Epididymis secretory protein Li 69 (HEL-S-69), Homo sapiens

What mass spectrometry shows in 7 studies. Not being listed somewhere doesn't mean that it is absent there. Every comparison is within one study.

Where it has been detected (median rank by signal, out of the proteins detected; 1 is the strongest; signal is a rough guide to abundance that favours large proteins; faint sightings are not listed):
T2 cells | #53 of 4700 (1 study)
craniopharyngioma | #250 of 5300 (1 study)
coronary artery smooth muscle cells | #230 of 3600 (2 studies, 190 to 270)
hTERT-BJ-5ta fibroblasts | #220 of 2300 (1 study)
liver microtissues | #340 of 1300 (1 study)

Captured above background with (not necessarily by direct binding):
GFP-WDR34 wild type pull-down vs GFP alone [GFP-Trap pull-downs from human RPE1 WDR34 knockout cells stably expressing GFP-tagged proteins]: 2.3× (n=2)